**Polar metabolites in mouse heart six weeks after transverse aortic constriction versus sham surgery**

Transverse aortic constriction (TAC) narrows the aortic arch, which forces the left ventricle to pump against a higher pressure and leads to hypertrophy and eventually heart failure. Here TAC-operated and sham-operated mice received only the drug vehicle twice daily for six weeks. Polar metabolites were then measured in whole heart extracts by hydrophilic-interaction LC-MS in negative ion mode.

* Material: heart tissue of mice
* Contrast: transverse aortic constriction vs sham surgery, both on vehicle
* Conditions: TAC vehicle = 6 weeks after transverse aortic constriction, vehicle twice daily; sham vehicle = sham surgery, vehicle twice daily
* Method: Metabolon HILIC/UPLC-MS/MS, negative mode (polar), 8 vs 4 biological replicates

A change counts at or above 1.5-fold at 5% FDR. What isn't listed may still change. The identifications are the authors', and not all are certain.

Of 104 compounds compared, 4 were higher and 2 lower in “TAC vehicle” than in “sham vehicle”.

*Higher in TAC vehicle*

| name | fold change | consistent replicates | q |
| --- | --- | --- | --- |
| 3-Hydroxyisobutyric acid | 6.1-fold | 8/8 | 0.05 |
| Mannose | 3.4-fold | 8/8 | 0.05 |
| 2-O-Methylascorbic acid | 2.9-fold | 8/8 | 0.05 |
| Ribitol | 1.8-fold | 8/8 | 0.05 |

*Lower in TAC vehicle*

| name | fold change | consistent replicates | q |
| --- | --- | --- | --- |
| 2-Hydroxyheptanoic acid (tentative) | 3.2-fold | 8/8 | 0.05 |
| PI 16:0/18:2 | 2.1-fold | 8/8 | 0.05 |

3-Hydroxyisobutyrate, an intermediate of valine catabolism, rises about sixfold in the pressure-overloaded hearts, along with mannose. Impaired branched-chain amino acid oxidation is a known feature of failing hearts.